== VIT_11s0118g00200 – Sucrose-phosphate synthase in Vitis vinifera ==

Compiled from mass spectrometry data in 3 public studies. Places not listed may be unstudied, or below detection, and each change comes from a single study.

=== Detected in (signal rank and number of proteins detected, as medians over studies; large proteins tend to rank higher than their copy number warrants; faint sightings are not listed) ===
* berry skin — #50 of 1000 (1 study)
* berry skin (Vitis vinifera with Vitis berlandieri with Vitis riparia) — #53 of 1000 (1 study)
* berry skin (Vitis vinifera with Vitis labrusca) — #57 of 820 (1 study)
* leaf (Vitis vinifera with Grapevine red blotch virus) — #960 of 3000 (1 study)
* leaf — #1000 of 2900 (1 study)
* young leaf — #990 of 2400 (1 study)
* young leaf (Vitis vinifera with Grapevine red blotch virus) — #1100 of 2400 (1 study)
* leaf petiole (Vitis vinifera with Grapevine red blotch virus) — #1500 of 4000 (1 study)
* leaf petiole — #1700 of 3900 (1 study)

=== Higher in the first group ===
* berry mesocarp of Niagara Rosada grapevine | veraison vs pre-veraison | 17-fold (n=3)
* berry mesocarp of Niagara Rosada grapevine | post-veraison vs pre-veraison | 16-fold (n=3)